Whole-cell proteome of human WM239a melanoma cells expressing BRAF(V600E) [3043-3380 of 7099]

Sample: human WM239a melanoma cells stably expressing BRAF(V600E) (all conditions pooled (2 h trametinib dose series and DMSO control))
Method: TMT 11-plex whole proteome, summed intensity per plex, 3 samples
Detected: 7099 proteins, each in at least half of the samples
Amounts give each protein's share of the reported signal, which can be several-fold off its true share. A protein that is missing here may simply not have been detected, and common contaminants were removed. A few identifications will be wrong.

gene_name	share (ppm)
SMPDL3A	26
MTRR	26
DHX38	25
PWP1	25
ASPSCR1	25
ACSS1	25
NSUN5	25
TFIP11	25
UBE2O	25
ADGRA2	25
IKBKG	25
UBR7	25
OSBPL1A	25
MRPS17	25
WASHC4	25
POLR2J/POLR2J3/POLR2J2	25
MME	25
CRYBG1	25
DTX3L	25
LNPEP	25
POLA1	25
ARID1B	25
KLHL7	25
CADM1	25
NCS1	25
OTULIN	25
OSGEP	25
RBM19	25
ELMO2	25
GPR108	25
TOMM5	25
TFB1M	25
MRPS18B	25
ASAP1	25
MRPL21	25
VPS25	25
UBR1	25
CHMP2B	25
UCHL3	25
CTSZ	25
CASK	25
MRPS12	25
ETNK1	25
SLC25A40	25
CHMP1A	25
EXOSC4	25
METTL16	25
OSBPL3	25
EXOC2	25
TUBGCP2	25
DCTN4	25
CAVIN1	25
PXDN	25
TMX2	24
COA7	24
PPP6R1	24
OGFOD1	24
IPO11	24
GTF3C5	24
WASF2	24
MRPL49	24
IFIT3	24
GMPR2	24
CHMP6	24
TMED1	24
WASHC2A	24
CCDC50	24
CORO7	24
VPS36	24
CCNB1	24
BCCIP	24
Q6ZSR9	24
GSDMD	24
SUGP2	24
TMEM30A	24
COG8	24
LPCAT1	24
CWC22	24
UBQLN2	24
ARMC8	24
SPC25	24
SNAP29	24
TAF6	24
NFATC2	24
ATG16L1	24
PDP1	24
ARIH1	24
DDX41	24
MGST1	24
TFB2M	24
CHID1	24
EMP3	24
LAMTOR3	24
NR3C1	24
LARP4	24
POLR2G	24
PNP	24
H1-0	24
SLC7A1	24
TATDN1	24
BNIP1	24
C9orf78	24
AKT2	24
CENPF	24
PHLDA1	24
TM9SF1	24
TP53RK	24
LRBA	24
FAHD1	24
XYLB	24
PAK4	23
URB2	23
ATG4B	23
BRAT1	23
HMG20A	23
VCPIP1	23
ERAL1	23
NFS1	23
CD2BP2	23
MARK2	23
ELOA	23
HMGN1	23
CTPS2	23
FAM136A	23
FYTTD1	23
DPF2	23
CHAMP1	23
LDLR	23
COG6	23
DDHD1	23
NUF2	23
CASP4	23
BTAF1	23
KIF15	23
KYAT3	23
BUD23	23
HERC4	23
NDUFB1	23
APOOL	23
TRAM1	23
CHMP1B	23
DNAJB4	23
NDUFA6	23
PATL1	23
LIMD1	23
COG7	23
SRC	23
NAB2	23
DNAJC19	23
SMARCAD1	23
RABGGTB	23
PLIN2	23
NAPRT	23
ATXN2	23
VPS26B	23
DDX52	23
RABGEF1	23
ABT1	23
BRCA2	23
HSDL1	23
RIOX2	23
PLEKHA4	23
UBXN7	23
FARP1	23
EXOC8	23
HEBP2	23
EPHA2	23
YTHDC1	23
SELENOF	23
MAPK3	23
RLIG1	23
SLC35A4	23
FRG1	22
DCP1A	22
ELP2	22
INPP1	22
ARSA	22
GGCX	22
RAB23	22
MLANA	22
USP13	22
MAP4K4	22
CPS1	22
EMC8	22
ALG1	22
MAPKAPK2	22
RINT1	22
CASP3	22
NOTCH2	22
ELOVL1	22
MRPS30	22
NGDN	22
NEDD4	22
GGA1	22
SLC25A10	22
MFN2	22
PAM16	22
TMTC3	22
ABCB7	22
AK6	22
CSNK1D	22
IQGAP3	22
SRFBP1	22
NIPBL	22
IMP4	22
ZNF800	22
MRPL28	22
PBRM1	22
SEPTIN10	22
LMF2	22
TAB2	22
NDUFS5	22
DR1	22
RPIA	22
RRAGC	22
CD276	22
NUB1	22
CEP41	22
ANKRD28	22
MIER1	22
MRPL27	22
DNASE2	22
NAGLU	22
RSL24D1	22
YY1	22
MBD3	22
SLC39A14	22
MORC3	22
MRPS10	22
SCD	22
KHDRBS3	21
BID	21
HARS2	21
JMJD6	21
TAF3	21
STX18	21
MPST	21
FBXO22	21
ZZEF1	21
TIAL1	21
CCDC22	21
ITCH	21
GID8	21
CELF2	21
CDK9	21
RTCA	21
VTI1B	21
GTF2E2	21
EXOSC2	21
TRAPPC4	21
RTF2	21
SPECC1	21
GNPNAT1	21
CDC16	21
CCDC51	21
KNOP1	21
DYNLT3	21
FUNDC2	21
ENG	21
GTF2A2	21
GOLM2	21
HSPA14	21
TTC27	21
FASTKD5	21
MRPL53	21
NTMT1	21
GET4	21
CCDC43	21
IFI35	21
TXNDC9	21
C11orf54	21
KIF3A	21
ADPGK	21
TOR1A	21
TLE4	21
ALG8	21
IGSF8	21
AFAP1L2	21
EHBP1L1	21
RNASEH2A	21
SPECC1L	21
ATP11A	21
TAB1	21
RARS2	21
FNTB	21
FDX1	21
RNGTT	21
PCF11	21
SESTD1	20
CHCHD4	20
EMC10	20
MCMBP	20
VMA22	20
ACOX1	20
SDF2L1	20
FAP	20
SOX9	20
TOX4	20
TXNRD2	20
GLRX	20
WDR91	20
IKBKB	20
DAB2	20
CAMK4	20
KANK1	20
GOLGA1	20
HTRA2	20
INPP5F	20
ABHD16A	20
ZWILCH	20
FOXK2	20
PRIM1	20
MACROD1	20
HELZ	20
SDE2	20
ARSL	20
CISD1	20
EMC4	20
LRP8	20
SYNE3	20
ERBIN	20
BAG5	20
BRD2	20
CHD8	20
DMD	20
SAMD4A	20
CRAT	20
RIN1	20
ORC5	20
EP400	20
NVL	20
EDEM3	20
EHBP1	20
TMEM179B	20
GALK2	20
LIG4	20
PAXX	20
SLC33A1	20